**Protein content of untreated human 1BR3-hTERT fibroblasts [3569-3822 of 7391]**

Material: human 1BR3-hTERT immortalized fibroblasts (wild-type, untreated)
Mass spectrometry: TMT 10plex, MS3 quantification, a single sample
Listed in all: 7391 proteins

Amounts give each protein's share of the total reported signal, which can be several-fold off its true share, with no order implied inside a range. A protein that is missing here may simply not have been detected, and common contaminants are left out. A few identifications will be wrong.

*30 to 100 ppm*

| gene | description |
| --- | --- |
| ACADSB | Short/branched chain specific acyl-CoA dehydrogenase, mitochondrial |
| ACOT1 | Acyl-coenzyme A thioesterase 1 |
| ACP1 | Low molecular weight phosphotyrosine protein phosphatase |
| AGPAT1 | 1-acyl-sn-glycerol-3-phosphate acyltransferase alpha |
| AKT3 | RAC-gamma serine/threonine-protein kinase |
| ALDH6A1 | Methylmalonate-semialdehyde/malonate-semialdehyde dehydrogenase [acylating], mitochondrial |
| ALG2 | Alpha-1,3/1,6-mannosyltransferase ALG2 |
| AMFR | E3 ubiquitin-protein ligase AMFR |
| ANAPC2 | Anaphase-promoting complex subunit 2 |
| ANKRD28 | Serine/threonine-protein phosphatase 6 regulatory ankyrin repeat subunit A |
| AP3S1 | AP-3 complex subunit sigma-1 |
| ARHGAP21 | Rho GTPase-activating protein 21 |
| ARHGAP22 | Rho GTPase-activating protein 22 |
| ARID4B | AT-rich interactive domain-containing protein 4B |
| ASPSCR1 | Tether containing UBX domain for GLUT4 |
| ATE1 | Arginyl-tRNA--protein transferase 1 |
| ATG9A | Autophagy-related protein 9A |
| BCR | Breakpoint cluster region protein |
| BIRC2 | Baculoviral IAP repeat-containing protein 2 |
| BRAP | BRCA1-associated protein |
| BRCC3 | Lys-63-specific deubiquitinase BRCC36 |
| C11orf98 | Uncharacterized protein C11orf98 |
| C12orf57 | Protein C10 |
| C19orf25 | UPF0449 protein C19orf25 |
| C1GALT1 | Glycoprotein-N-acetylgalactosamine 3-beta-galactosyltransferase 1 |
| C8orf33 | UPF0488 protein C8orf33 |
| CAPN5 | Calpain-5 |
| CAPN7 | Calpain-7 |
| CBX8 | Chromobox protein homolog 8 |
| CCDC134 | Coiled-coil domain-containing protein 134 |
| CCDC91 | Coiled-coil domain-containing protein 91 |
| CCNB1 | G2/mitotic-specific cyclin-B1 |
| CD9 | CD9 antigen |
| CDC23 | Cell division cycle protein 23 homolog |
| CDR2L | Cerebellar degeneration-related protein 2-like |
| CEP152 | Centrosomal protein of 152 kDa |
| CEP43 | Centrosomal protein 43 |
| CHCHD2 | Coiled-coil-helix-coiled-coil-helix domain-containing protein 2 |
| CHD1L | Chromodomain-helicase-DNA-binding protein 1-like |
| CHM | Rab proteins geranylgeranyltransferase component A 1 |
| CHMP2B | Charged multivesicular body protein 2b |
| CHMP3 | Charged multivesicular body protein 3 |
| CKS1B | Cyclin-dependent kinases regulatory subunit 1 |
| CKS2 | Cyclin-dependent kinases regulatory subunit 2 |
| CNOT7 | CCR4-NOT transcription complex subunit 7 |
| COA4 | Cytochrome c oxidase assembly factor 4 homolog, mitochondrial |
| COL8A1 | Collagen alpha-1(VIII) chain |
| COMMD8 | COMM domain-containing protein 8 |
| COX6B1 | Cytochrome c oxidase subunit 6B1 |
| CRELD2 | Protein disulfide isomerase CRELD2 |
| CRYAB | Alpha-crystallin B chain |
| CTSA | Lysosomal protective protein |
| CTSK | Cathepsin K |
| CYB5A | Cytochrome b5 |
| CZIB | CXXC motif containing zinc binding protein |
| DCBLD1 | Discoidin, CUB and LCCL domain-containing protein 1 |
| DCTN6 | Dynactin subunit 6 |
| DDX19B | ATP-dependent RNA helicase DDX19B |
| DHCR7 | 7-dehydrocholesterol reductase |
| DNAJC11 | DnaJ homolog subfamily C member 11 |
| DRAP1 | Dr1-associated corepressor |
| DUS2 | tRNA-dihydrouridine(20) synthase [NAD(P)+]-like |
| E2F4 | Transcription factor E2F4 |
| ECH1 | Delta(3,5)-Delta(2,4)-dienoyl-CoA isomerase, mitochondrial |
| EHD3 | EH domain-containing protein 3 |
| EHMT1 | Histone-lysine N-methyltransferase EHMT1 |
| ELMOD2 | ELMO domain-containing protein 2 |
| ELP5 | Elongator complex protein 5 |
| EML3 | Echinoderm microtubule-associated protein-like 3 |
| EPM2AIP1 | EPM2A-interacting protein 1 |
| EPN2 | Epsin-2 |
| ETFDH | Electron transfer flavoprotein-ubiquinone oxidoreductase, mitochondrial |
| EXOSC2 | Exosome complex component RRP4 |
| EXOSC6 | Exosome complex component MTR3 |
| EYA3 | Protein phosphatase EYA3 |
| FAHD1 | Oxaloacetate tautomerase FAHD1, mitochondrial |
| FAM107B | Protein FAM107B |
| FAM111B | Serine protease FAM111B |
| FAM83G | Protein FAM83G |
| FBXL18 | F-box/LRR-repeat protein 18 |
| GAS6 | Growth arrest-specific protein 6 |
| GATD3B | Glutamine amidotransferase-like class 1 domain-containing protein 3B, mitochondrial |
| GJA1 | Gap junction alpha-1 protein |
| GLUL | Glutamine synthetase |
| GLYR1 | Cytokine-like nuclear factor N-PAC |
| GNB1 | Guanine nucleotide-binding protein G(I)/G(S)/G(T) subunit beta-1 |
| GNB2 | Guanine nucleotide-binding protein G(I)/G(S)/G(T) subunit beta-2 |
| GPALPP1 | GPALPP motifs-containing protein 1 |
| GPNMB | Transmembrane glycoprotein NMB |
| GTF3C5 | General transcription factor 3C polypeptide 5 |
| GTPBP10 | GTP-binding protein 10 |
| H1-1 | Histone H1.1 |
| HABP4 | Intracellular hyaluronan-binding protein 4 |
| HEXIM1 | Protein HEXIM1 |
| HMCES | Abasic site processing protein HMCES |
| HNRNPH2 | Heterogeneous nuclear ribonucleoprotein H2 |
| HPS6 | BLOC-2 complex member HPS6 |
| HS2ST1 | Heparan sulfate 2-O-sulfotransferase 1 |
| IGFBP7 | Insulin-like growth factor-binding protein 7 |
| IMP4 | U3 small nucleolar ribonucleoprotein protein IMP4 |
| INPP5K | Inositol polyphosphate 5-phosphatase K |
| INTS10 | Integrator complex subunit 10 |
| INTS6 | Integrator complex subunit 6 |
| IRF2BPL | Probable E3 ubiquitin-protein ligase IRF2BPL |
| KAT7 | Histone acetyltransferase KAT7 |
| KCTD10 | BTB/POZ domain-containing adapter for CUL3-mediated RhoA degradation protein 3 |
| KIF13B | Kinesin-like protein KIF13B |
| KIF3A | Kinesin-like protein KIF3A |
| KIRREL1 | Kin of IRRE-like protein 1 |
| KLC4 | Kinesin light chain 4 |
| LACTB2 | Endoribonuclease LACTB2 |
| LGALS3BP | Galectin-3-binding protein |
| LPCAT1 | Lysophosphatidylcholine acyltransferase 1 |
| LRP10 | Low-density lipoprotein receptor-related protein 10 |
| LSM5 | U6 snRNA-associated Sm-like protein LSm5 |
| LTBP1 | Latent-transforming growth factor beta-binding protein 1 |
| LTBP2 | Latent-transforming growth factor beta-binding protein 2 |
| MAGED1 | Melanoma-associated antigen D1 |
| MAGT1 | Dolichyl-diphosphooligosaccharide--protein glycosyltransferase subunit MAGT1 |
| MAK16 | Protein MAK16 homolog |
| MARCKSL1 | MARCKS-related protein |
| MCFD2 | Multiple coagulation factor deficiency protein 2 |
| MCU | Calcium uniporter protein, mitochondrial |
| MICU2 | Calcium uptake protein 2, mitochondrial |
| MIF | Macrophage migration inhibitory factor |
| MIX23 | Protein MIX23 |
| MLH1 | DNA mismatch repair protein Mlh1 |
| MOCOS | Molybdenum cofactor sulfurase |
| MRM3 | rRNA methyltransferase 3, mitochondrial |
| MRPL1 | Large ribosomal subunit protein uL1m |
| MRPL21 | Large ribosomal subunit protein bL21m |
| MRPL27 | Large ribosomal subunit protein bL27m |
| MRPL9 | Large ribosomal subunit protein bL9m |
| MTMR9 | Myotubularin-related protein 9 |
| MTX2 | Metaxin-2 |
| MYPN | Myopalladin |
| NARS2 | Asparaginyl-tRNA synthetase |
| NCAPH2 | Condensin-2 complex subunit H2 |
| NDUFA7 | NADH dehydrogenase [ubiquinone] 1 alpha subcomplex subunit 7 |
| NFKBIB | NF-kappa-B inhibitor beta |
| NHSL3 | NHS-like protein 3 |
| NMNAT1 | Nicotinamide/nicotinic acid mononucleotide adenylyltransferase 1 |
| NOL10 | Nucleolar protein 10 |
| NRBP1 | Nuclear receptor-binding protein |
| NT5C2 | Cytosolic purine 5'-nucleotidase |
| NTMT1 | N-terminal Xaa-Pro-Lys N-methyltransferase 1 |
| NUDT15 | Nucleotide triphosphate diphosphatase NUDT15 |
| OCIAD2 | OCIA domain-containing protein 2 |
| OSBPL11 | Oxysterol-binding protein-related protein 11 |
| OTULIN | Ubiquitin thioesterase otulin |
| PAFAH1B2 | Platelet-activating factor acetylhydrolase IB subunit alpha2 |
| PEX5 | Peroxisomal targeting signal 1 receptor |
| PIP4K2A | Phosphatidylinositol 5-phosphate 4-kinase type-2 alpha |
| PITHD1 | PITH domain-containing protein 1 |
| PLPP3 | Phospholipid phosphatase 3 |
| POLE4 | DNA polymerase epsilon subunit 4 |
| POLR2D | DNA-directed RNA polymerase II subunit RPB4 |
| POLR2M | DNA-directed RNA polymerase II subunit GRINL1A |
| POLR3A | DNA-directed RNA polymerase III subunit RPC1 |
| POMP | Proteasome maturation protein |
| PPM1A | Protein phosphatase 1A |
| PRCP | Lysosomal Pro-X carboxypeptidase |
| PRIM1 | DNA primase small subunit |
| PRKACB | cAMP-dependent protein kinase catalytic subunit beta |
| PSMB10 | Proteasome subunit beta type-10 |
| PTAR1 | Protein prenyltransferase alpha subunit repeat-containing protein 1 |
| PTGIS | Prostacyclin synthase |
| PTPN9 | Tyrosine-protein phosphatase non-receptor type 9 |
| PTRHD1 | Putative peptidyl-tRNA hydrolase PTRHD1 |
| QPCTL | Glutaminyl-peptide cyclotransferase-like protein |
| RAB5B | Ras-related protein Rab-5B |
| RABAC1 | Prenylated Rab acceptor protein 1 |
| RABGEF1 | Rab5 GDP/GTP exchange factor |
| RAI1 | Retinoic acid-induced protein 1 |
| RAP1A | Ras-related protein Rap-1A |
| RBM7 | RNA-binding protein 7 |
| RCOR1 | REST corepressor 1 |
| RDH11 | Retinol dehydrogenase 11 |
| RFLNB | Refilin-B |
| RILPL1 | RILP-like protein 1 |
| RIOK2 | Serine/threonine-protein kinase RIO2 |
| RPAP1 | RNA polymerase II-associated protein 1 |
| RPL36A | Large ribosomal subunit protein eL42 |
| RPP38 | Ribonuclease P protein subunit p38 |
| RPS19BP1 | Active regulator of SIRT1 |
| RRAS2 | Ras-related protein R-Ras2 |
| S100A16 | Protein S100-A16 |
| SAAL1 | Protein SAAL1 |
| SAMD4B | Protein Smaug homolog 2 |
| SAR1B | Small COPII coat GTPase SAR1B |
| SCAI | Protein SCAI |
| SCCPDH | Saccharopine dehydrogenase-like oxidoreductase |
| SCRN3 | Secernin-3 |
| SDF2L1 | Stromal cell-derived factor 2-like protein 1 |
| SDHAF2 | Succinate dehydrogenase assembly factor 2, mitochondrial |
| SEMA5A | Semaphorin-5A |
| SEPTIN8 | Septin-8 |
| SETD2 | Histone-lysine N-methyltransferase SETD2 |
| SETDB1 | Histone-lysine N-methyltransferase SETDB1 |
| SH3BGRL3 | SH3 domain-binding glutamic acid-rich-like protein 3 |
| SH3PXD2A | SH3 and PX domain-containing protein 2A |
| SIL1 | Nucleotide exchange factor SIL1 |
| SKA1 | SKA complex subunit 1 |
| SLC16A7 | Monocarboxylate transporter 2 |
| SLC25A6 | ADP/ATP translocase 3 |
| SLC39A14 | Metal cation symporter ZIP14 |
| SMAD4 | Mothers against decapentaplegic homolog 4 |
| SMAP | Small acidic protein |
| SMAP1 | Stromal membrane-associated protein 1 |
| SMAP2 | Stromal membrane-associated protein 2 |
| SMG6 | Telomerase-binding protein EST1A |
| SNRNP27 | U4/U6.U5 small nuclear ribonucleoprotein 27 kDa protein |
| SPG21 | Maspardin |
| SPG7 | Mitochondrial inner membrane m-AAA protease component paraplegin |
| SPRYD7 | SPRY domain-containing protein 7 |
| SRSF2 | Serine/arginine-rich splicing factor 2 |
| STK26 | Serine/threonine-protein kinase 26 |
| STX12 | Syntaxin-12 |
| STX3 | Syntaxin-3 |
| SV2A | Synaptic vesicle glycoprotein 2A |
| SYT1 | Synaptotagmin-1 |
| SZRD1 | SUZ RNA-binding domain-containing |
| TBC1D10B | TBC1 domain family member 10B |
| TBC1D2B | TBC1 domain family member 2B |
| TBC1D8B | TBC1 domain family member 8B |
| TIMM8A | Mitochondrial import inner membrane translocase subunit Tim8 A |
| TLE4 | Transducin-like enhancer protein 4 |
| TMEM63A | Mechanosensitive cation channel TMEM63A |
| TOLLIP | Toll-interacting protein |
| TOM1 | Target of Myb1 membrane trafficking protein |
| TRIM4 | E3 ubiquitin-protein ligase TRIM4 |
| TRIM5 | Tripartite motif-containing protein 5 |
| TRMT112 | Multifunctional methyltransferase subunit TRM112-like protein |
| TUBB4B | Tubulin beta-4B chain |
| TUBGCP4 | Gamma-tubulin complex component 4 |
| UBA5 | Ubiquitin-like modifier-activating enzyme 5 |
| UBL4A | Ubiquitin-like protein 4A |
| UBL5 | Ubiquitin-like protein 5 |
| UBQLN1 | Ubiquilin-1 |
| UHRF2 | E3 ubiquitin-protein ligase UHRF2 |
| UQCRH | Cytochrome b-c1 complex subunit 6, mitochondrial |
| VEPH1 | Ventricular zone-expressed PH domain-containing protein homolog 1 |
| VMA22 | Vacuolar ATPase assembly protein VMA22 |
| VPS25 | Vacuolar protein-sorting-associated protein 25 |
| VPS36 | Vacuolar protein-sorting-associated protein 36 |
| VPS37A | Vacuolar protein sorting-associated protein 37A |
| VPS51 | Vacuolar protein sorting-associated protein 51 homolog |
| WDR4 | tRNA (guanine-N(7)-)-methyltransferase non-catalytic subunit WDR4 |
| WRAP53 | Telomerase Cajal body protein 1 |
| WWC2 | Protein WWC2 |
| YTHDC2 | 3'-5' RNA helicase YTHDC2 |
| ZBTB7A | Zinc finger and BTB domain-containing protein 7A |
| ZFPL1 | Zinc finger protein-like 1 |
| ZNF451 | E3 SUMO-protein ligase ZNF451 |